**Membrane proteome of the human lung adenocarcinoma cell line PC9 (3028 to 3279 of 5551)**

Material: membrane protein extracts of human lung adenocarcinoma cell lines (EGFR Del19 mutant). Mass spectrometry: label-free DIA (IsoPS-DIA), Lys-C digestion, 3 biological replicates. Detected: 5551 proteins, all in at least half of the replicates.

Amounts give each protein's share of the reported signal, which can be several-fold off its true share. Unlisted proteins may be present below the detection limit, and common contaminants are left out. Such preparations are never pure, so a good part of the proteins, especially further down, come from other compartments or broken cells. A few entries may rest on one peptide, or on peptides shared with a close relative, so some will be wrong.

LRPAP1 (Alpha-2-macroglobulin receptor-associated protein): 22 ppm; ACAD11 (Acyl-CoA dehydrogenase family member 11): 22 ppm; AFG2A (ATPase family gene 2 protein homolog A): 22 ppm; MYO5A (Unconventional myosin-Va): 22 ppm; ADCY9 (Adenylate cyclase type 9): 22 ppm; LMNB2 (Lamin-B2): 22 ppm; EIF4A2 (Eukaryotic initiation factor 4A-II): 22 ppm; KRIT1 (Krev interaction trapped protein 1): 22 ppm; RRP1 (Ribosomal RNA processing protein 1 homolog A): 22 ppm; STC1 (Stanniocalcin-1): 22 ppm; TAOK3 (Serine/threonine-protein kinase TAO3): 22 ppm; PAQR5 (Membrane progestin receptor gamma): 22 ppm; LOXL2 (Lysyl oxidase homolog 2): 22 ppm; HOOK1 (Protein Hook homolog 1): 22 ppm.
AP1G2 (AP-1 complex subunit gamma-like 2): 22 ppm; GUF1 (Translation factor GUF1, mitochondrial): 22 ppm; MGLL (Monoglyceride lipase): 22 ppm; TMF1 (TATA element modulatory factor): 22 ppm; NBR1 (Next to BRCA1 gene 1 protein): 22 ppm; LDLRAP1 (Low density lipoprotein receptor adapter protein 1): 22 ppm; APEH (Acylamino-acid-releasing enzyme): 22 ppm; REXO4 (RNA exonuclease 4): 22 ppm; ATP6V1H (V-type proton ATPase subunit H): 22 ppm; CYBC1 (Cytochrome b-245 chaperone 1): 22 ppm; GGH (Gamma-glutamyl hydrolase): 22 ppm; SLX9 (Ribosome biogenesis protein SLX9 homolog): 22 ppm; UBE2V1 (Ubiquitin-conjugating enzyme E2 variant 1): 22 ppm; ITFG1 (T-cell immunomodulatory protein): 22 ppm.
EDC3 (Enhancer of mRNA-decapping protein 3): 22 ppm; KDM2A (Lysine-specific demethylase 2A): 22 ppm; TBL1XR1 (F-box-like/WD repeat-containing protein TBL1XR1): 22 ppm; PTK2 (Focal adhesion kinase 1): 22 ppm; DOCK10 (Dedicator of cytokinesis protein 10): 22 ppm; SRSF6 (Serine/arginine-rich splicing factor 6): 22 ppm; ZDHHC17 (Palmitoyltransferase ZDHHC17): 22 ppm; EI24 (Etoposide-induced protein 2.4 homolog): 22 ppm; PIPSL (Putative PIP5K1A and PSMD4-like protein): 22 ppm; SERPINE2 (Glia-derived nexin): 22 ppm; RRAGA (Ras-related GTP-binding protein A): 22 ppm; TFB2M (Dimethyladenosine transferase 2, mitochondrial): 22 ppm; CHP1 (Calcineurin B homologous protein 1): 22 ppm; GDAP2 (Ganglioside-induced differentiation-associated protein 2): 22 ppm.
SUN1 (SUN domain-containing protein 1): 22 ppm; UBE2E1/UBE2E3/UBE2E2 (Ubiquitin-conjugating enzyme E2 E1): 22 ppm; CYFIP2 (Cytoplasmic FMR1-interacting protein 2): 22 ppm, seen in 2 of 3; EDEM3 (ER degradation-enhancing alpha-mannosidase-like protein 3): 22 ppm; EMC2 (ER membrane protein complex subunit 2): 22 ppm; AARS1 (Alanine--tRNA ligase, cytoplasmic): 22 ppm; TSPAN6 (Tetraspanin-6): 22 ppm; RMND1 (Required for meiotic nuclear division protein 1 homolog): 22 ppm; SLC29A3 (Equilibrative nucleoside transporter 3): 22 ppm; PTPRZ1 (Receptor-type tyrosine-protein phosphatase zeta): 22 ppm; SLC1A1 (Excitatory amino acid transporter 3): 22 ppm; CARM1 (Histone-arginine methyltransferase CARM1): 22 ppm; RIPK1 (Receptor-interacting serine/threonine-protein kinase 1): 22 ppm; NOM1 (Nucleolar MIF4G domain-containing protein 1): 22 ppm.
PODXL2 (Podocalyxin-like protein 2): 22 ppm; ORC5 (Origin recognition complex subunit 5): 22 ppm; CCDC191 (Coiled-coil domain-containing protein 191): 22 ppm; ERN1 (Serine/threonine-protein kinase/endoribonuclease IRE1): 22 ppm; CNST (Consortin): 22 ppm; MRPS12 (Small ribosomal subunit protein uS12m): 22 ppm; ARVCF (Splicing regulator ARVCF): 22 ppm; PROSER2 (Proline and serine-rich protein 2): 22 ppm; AFAP1 (Actin filament-associated protein 1): 22 ppm; BMP2K (BMP-2-inducible protein kinase): 22 ppm; EXOC1 (Exocyst complex component 1): 22 ppm; SNW1 (SNW domain-containing protein 1): 22 ppm; RALY (RNA-binding protein Raly): 22 ppm; ATP1A3 (Sodium/potassium-transporting ATPase subunit alpha-3): 22 ppm.
EFNA5 (Ephrin-A5): 22 ppm; CHSY1 (Chondroitin sulfate synthase 1): 22 ppm; AP3S1 (AP-3 complex subunit sigma-1): 22 ppm; DAPK1 (Death-associated protein kinase 1): 22 ppm; ACVR1B (Activin receptor type-1B): 21 ppm; CDK16 (Cyclin-dependent kinase 16): 21 ppm; PRKAG1 (5'-AMP-activated protein kinase subunit gamma-1): 21 ppm; EPHB6 (Ephrin type-B receptor 6): 21 ppm; C11orf98 (Uncharacterized protein C11orf98): 21 ppm; AURKB (Aurora kinase B): 21 ppm; MED16 (Mediator of RNA polymerase II transcription subunit 16): 21 ppm; P4HA2 (Prolyl 4-hydroxylase subunit alpha-2): 21 ppm; PDCD11 (Protein RRP5 homolog): 21 ppm; SEL1L (Protein sel-1 homolog 1): 21 ppm.
RNF40 (E3 ubiquitin-protein ligase BRE1B): 21 ppm; CPS1 (Carbamoyl-phosphate synthase [ammonia], mitochondrial): 21 ppm; DTX2 (Probable E3 ubiquitin-protein ligase DTX2): 21 ppm; GTPBP8 (GTP-binding protein 8): 21 ppm; RNMT (mRNA cap guanine-N(7) methyltransferase): 21 ppm; ATP5MK (ATP synthase F(0) complex subunit k, mitochondrial): 21 ppm; ANKRD46 (Ankyrin repeat domain-containing protein 46): 21 ppm; CIP2A (Protein CIP2A): 21 ppm; AAR2 (Protein AAR2 homolog): 21 ppm; OSBPL2 (Oxysterol-binding protein-related protein 2): 21 ppm; DDX55 (ATP-dependent RNA helicase DDX55): 21 ppm; PTGES2 (Prostaglandin E synthase 2): 21 ppm; TRMT61A (tRNA (adenine(58)-N(1))-methyltransferase catalytic subunit TRMT61A): 21 ppm; USO1 (General vesicular transport factor p115): 21 ppm.
STX16 (Syntaxin-16): 21 ppm; RNF13 (E3 ubiquitin-protein ligase RNF13): 21 ppm; LARP1 (La-related protein 1): 21 ppm; SLC25A30 (Kidney mitochondrial carrier protein 1): 21 ppm; HERC4 (Probable E3 ubiquitin-protein ligase HERC4): 21 ppm; TFB1M (Dimethyladenosine transferase 1, mitochondrial): 21 ppm; USP22 (Ubiquitin carboxyl-terminal hydrolase 22): 21 ppm; UBQLN1 (Ubiquilin-1): 21 ppm; TMEM104 (Transmembrane protein 104): 21 ppm; WWP2 (NEDD4-like E3 ubiquitin-protein ligase WWP2): 21 ppm; WNK1 (Serine/threonine-protein kinase WNK1): 21 ppm; BCKDHB (2-oxoisovalerate dehydrogenase subunit beta, mitochondrial): 21 ppm; DCUN1D1 (DCN1-like protein 1): 21 ppm; DSTN (Destrin): 21 ppm.
EBAG9 (Receptor-binding cancer antigen expressed on SiSo cells): 21 ppm; ATXN10 (Ataxin-10): 21 ppm; RAC2 (Ras-related C3 botulinum toxin substrate 2): 21 ppm; ACTR3 (Actin-related protein 3): 21 ppm; CARMIL1 (F-actin-uncapping protein LRRC16A): 21 ppm; VPS25 (Vacuolar protein-sorting-associated protein 25): 21 ppm; CDK17 (Cyclin-dependent kinase 17): 21 ppm; FASTKD2 (FAST kinase domain-containing protein 2, mitochondrial): 21 ppm; DKC1 (H/ACA ribonucleoprotein complex subunit DKC1): 21 ppm; PWP2 (Periodic tryptophan protein 2 homolog): 21 ppm; NIBAN2 (Protein Niban 2): 21 ppm; MDN1 (Midasin): 21 ppm; NLRP2 (NACHT, LRR and PYD domains-containing protein 2): 21 ppm; NDRG1 (Protein NDRG1): 21 ppm.
FDXR (NADPH:adrenodoxin oxidoreductase, mitochondrial): 21 ppm; NCAPG (Condensin complex subunit 3): 21 ppm; ATP6V1D (V-type proton ATPase subunit D): 21 ppm; EXOSC3 (Exosome complex component RRP40): 21 ppm; ACADSB (Short/branched chain specific acyl-CoA dehydrogenase, mitochondrial): 21 ppm; MAT2A (S-adenosylmethionine synthase isoform type-2): 21 ppm; NOSIP (Nitric oxide synthase-interacting protein): 21 ppm; CHMP1A (Charged multivesicular body protein 1a): 21 ppm; UBA5 (Ubiquitin-like modifier-activating enzyme 5): 21 ppm; MTERF3 (Transcription termination factor 3, mitochondrial): 21 ppm; SLC25A37 (Mitoferrin-1): 21 ppm; GLIPR2 (Golgi-associated plant pathogenesis-related protein 1): 21 ppm; VPS13C (Intermembrane lipid transfer protein VPS13C): 21 ppm; SUMO3/SUMO2/SUMO4 (Small ubiquitin-related modifier 3): 21 ppm.
CDK2 (Cyclin-dependent kinase 2): 21 ppm; ACAP2 (Arf-GAP with coiled-coil, ANK repeat and PH domain-containing protein 2): 21 ppm; RBM17 (Splicing factor 45): 21 ppm; GCNT1 (Beta-1,3-galactosyl-O-glycosyl-glycoprotein beta-1,6-N-acetylglucosaminyltransferase): 21 ppm; VAMP4 (Vesicle-associated membrane protein 4): 21 ppm; AP2S1 (AP-2 complex subunit sigma): 21 ppm; SULF2 (Extracellular sulfatase Sulf-2): 21 ppm; PKMYT1 (Membrane-associated tyrosine- and threonine-specific cdc2-inhibitory kinase): 21 ppm; IQSEC1 (IQ motif and SEC7 domain-containing protein 1): 21 ppm; SRPK1 (SRSF protein kinase 1): 21 ppm; FADS3 (Fatty acid desaturase 3): 21 ppm; SNX33 (Sorting nexin-33): 21 ppm; RHBDF1 (Inactive rhomboid protein 1): 21 ppm; GLIPR1 (Glioma pathogenesis-related protein 1): 21 ppm.
GXYLT1 (Glucoside xylosyltransferase 1): 21 ppm; CRYBG1 (Beta/gamma crystallin domain-containing protein 1): 21 ppm; GPAM (Glycerol-3-phosphate acyltransferase 1, mitochondrial): 21 ppm; TTYH3 (Protein tweety homolog 3): 21 ppm; IK (Protein Red): 20 ppm; POLR1F (DNA-directed RNA polymerase I subunit RPA43): 20 ppm; FARS2 (Phenylalanine--tRNA ligase, mitochondrial): 20 ppm; PSMA6 (Proteasome subunit alpha type-6): 20 ppm; YIF1B (Protein YIF1B): 20 ppm; TRIM47 (E3 ubiquitin-protein ligase TRIM47): 20 ppm; ANP32B (Acidic leucine-rich nuclear phosphoprotein 32 family member B): 20 ppm; MSH3 (DNA mismatch repair protein Msh3): 20 ppm; PIGH (Phosphatidylinositol N-acetylglucosaminyltransferase subunit H): 20 ppm; ACOX1 (Peroxisomal acyl-coenzyme A oxidase 1): 20 ppm.
EMC8 (ER membrane protein complex subunit 8): 20 ppm; RMDN1 (Regulator of microtubule dynamics protein 1): 20 ppm; TIMM13 (Mitochondrial import inner membrane translocase subunit Tim13): 20 ppm; SFN (14-3-3 protein sigma): 20 ppm; COX10 (Protoheme IX farnesyltransferase, mitochondrial): 20 ppm; TRPC6 (Short transient receptor potential channel 6): 20 ppm; EPN3 (Epsin-3): 20 ppm; ERLEC1 (Endoplasmic reticulum lectin 1): 20 ppm; AGAP1 (Arf-GAP with GTPase, ANK repeat and PH domain-containing protein 1): 20 ppm; SLC30A7 (Zinc transporter 7): 20 ppm; SEC23B (Protein transport protein Sec23B): 20 ppm; TNFAIP1/KCTD13/KCTD10 (BTB/POZ domain-containing adapter for CUL3-mediated RhoA degradation protein 2): 20 ppm; UBA1 (Ubiquitin-like modifier-activating enzyme 1): 20 ppm; STAM (Signal transducing adapter molecule 1): 20 ppm.
PIGC (Phosphatidylinositol N-acetylglucosaminyltransferase subunit C): 20 ppm; THNSL1 (Threonine synthase-like 1): 20 ppm; ADAM19 (Disintegrin and metalloproteinase domain-containing protein 19): 20 ppm; PGM1 (Phosphoglucomutase-1): 20 ppm; DNAJC6 (Auxilin): 20 ppm; TMEM260 (Protein O-mannosyl-transferase TMEM260): 20 ppm; ACIN1 (Apoptotic chromatin condensation inducer in the nucleus): 20 ppm; TYRO3 (Tyrosine-protein kinase receptor TYRO3): 20 ppm; ERCC3 (General transcription and DNA repair factor IIH helicase/translocase subunit XPB): 20 ppm; TXNDC15 (Thioredoxin domain-containing protein 15): 20 ppm; SLC10A7 (Sodium/bile acid cotransporter 7): 20 ppm; LGR4 (Leucine-rich repeat-containing G-protein coupled receptor 4): 20 ppm; CHERP (Calcium homeostasis endoplasmic reticulum protein): 20 ppm; UGP2 (UTP--glucose-1-phosphate uridylyltransferase): 20 ppm.
PPM1L (Protein phosphatase 1L): 20 ppm; MAP1LC3B2/MAP1LC3B (Microtubule-associated protein 1 light chain 3 beta 2): 20 ppm; SEMA4D (Semaphorin-4D): 20 ppm; CAPZA1 (F-actin-capping protein subunit alpha-1): 20 ppm; GRSF1 (G-rich sequence factor 1): 20 ppm; ADISSP (Adipose-secreted signaling protein): 20 ppm; CRELD1 (Protein disulfide isomerase CRELD1): 20 ppm; USP39 (Ubiquitin carboxyl-terminal hydrolase 39): 20 ppm; MGME1 (Mitochondrial genome maintenance exonuclease 1): 20 ppm; ADNP (Activity-dependent neuroprotector homeobox protein): 20 ppm; OXSM (3-oxoacyl-[acyl-carrier-protein] synthase, mitochondrial): 20 ppm; SMIM29 (Small integral membrane protein 29): 20 ppm; STOM (Stomatin): 20 ppm; PEX2 (Peroxisome biogenesis factor 2): 20 ppm.
ITPRIP (Inositol 1,4,5-trisphosphate receptor-interacting protein): 20 ppm; GALNT11 (Polypeptide N-acetylgalactosaminyltransferase 11): 20 ppm; DDX50 (ATP-dependent RNA helicase DDX50): 20 ppm; IFRD1 (Interferon-related developmental regulator 1): 20 ppm; PRPF3 (U4/U6 small nuclear ribonucleoprotein Prp3): 20 ppm; PALLD (Palladin): 20 ppm; MYO9B (Unconventional myosin-IXb): 20 ppm; PRCP (Lysosomal Pro-X carboxypeptidase): 20 ppm; RRM1 (Ribonucleoside-diphosphate reductase large subunit): 20 ppm; NCOA5 (Nuclear receptor coactivator 5): 20 ppm; STK24 (Serine/threonine-protein kinase 24): 20 ppm; YARS1 (Tyrosine--tRNA ligase, cytoplasmic): 20 ppm; STX19 (Syntaxin-19): 20 ppm; PHLDB2 (Pleckstrin homology-like domain family B member 2): 20 ppm.
USP6NL (USP6 N-terminal-like protein): 20 ppm; DERA (Deoxyribose-phosphate aldolase): 20 ppm; CD40 (Tumor necrosis factor receptor superfamily member 5): 20 ppm; LAMTOR3 (Ragulator complex protein LAMTOR3): 20 ppm; TOMM34 (Mitochondrial import receptor subunit TOM34): 20 ppm; CSNK1E (Casein kinase I isoform epsilon): 20 ppm; CEACAM1 (Cell adhesion molecule CEACAM1): 20 ppm; MTMR1 (Phosphatidylinositol-3-phosphate phosphatase MTMR1): 20 ppm; BLTP1 (Bridge-like lipid transfer protein family member 1): 20 ppm; SF3B6 (Splicing factor 3B subunit 6): 20 ppm; SMIM26 (Small integral membrane protein 26): 20 ppm, seen in 2 of 3; URB1 (Nucleolar pre-ribosomal-associated protein 1): 20 ppm; SARAF (Store-operated calcium entry-associated regulatory factor): 19 ppm; SRGAP2 (SLIT-ROBO Rho GTPase-activating protein 2): 19 ppm.
CHD7 (Chromodomain-helicase-DNA-binding protein 7): 19 ppm; FAAH (Fatty-acid amide hydrolase 1): 19 ppm; MRPS26 (Small ribosomal subunit protein mS26): 19 ppm; XPR1 (Solute carrier family 53 member 1): 19 ppm; CHTOP (Chromatin target of PRMT1 protein): 19 ppm; SNU13 (NHP2-like protein 1): 19 ppm; NOP14 (Nucleolar protein 14): 19 ppm; B3GLCT (Beta-1,3-glucosyltransferase): 19 ppm; SLC35D1 (Nucleotide sugar transporter SLC35D1): 19 ppm; TBC1D2 (TBC1 domain family member 2A): 19 ppm; SEC23A (Protein transport protein Sec23A): 19 ppm; SRSF11 (Serine/arginine-rich splicing factor 11): 19 ppm; TUBB4B (Tubulin beta-4B chain): 19 ppm; PMFBP1 (Polyamine-modulated factor 1-binding protein 1): 19 ppm.